**Targeted polar metabolites in the caudal fin of adult zebrafish**

Caudal fins were cut from adult zebrafish kept in autoclaved facility water as untreated controls in a study of gut microbiome depletion; the excised piece carried some attached muscle. Polar metabolites were extracted and measured by HILIC liquid chromatography–mass spectrometry in positive ion mode against a fixed panel of about thirty compounds.

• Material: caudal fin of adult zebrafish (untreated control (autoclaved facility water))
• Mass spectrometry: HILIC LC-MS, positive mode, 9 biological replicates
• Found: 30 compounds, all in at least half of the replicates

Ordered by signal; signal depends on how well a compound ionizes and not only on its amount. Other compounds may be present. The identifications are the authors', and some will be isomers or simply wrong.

Creatine; Betaine; Hypoxanthine; Carnitine; Adenosine; CAR 2:0; Guanine; Inosine; Phosphocholine; Citrulline; Phosphocreatine; Deoxycarnitine; Adenine; Hexanoic acid.
Cytidine; Guanosine; Creatinine; 1-Methylhistidine; N6,N6,N6-Trimethyllysine; 3-Methylhistidine; Cystathionine; Trigonelline; 2-Aminoadipic acid; Urocanic acid; 4-Aminobenzoic acid; N-Acetylglucosamine; 4-Guanidinobutanoic acid; Pyridoxal.
Guanidinoacetic acid; Ureidopropionic acid.

Purines are prominent: hypoxanthine, adenosine, guanine and inosine all rank in the top eight. The sample includes some trunk muscle at the fin base, which may contribute compounds such as carnitine and phosphocreatine.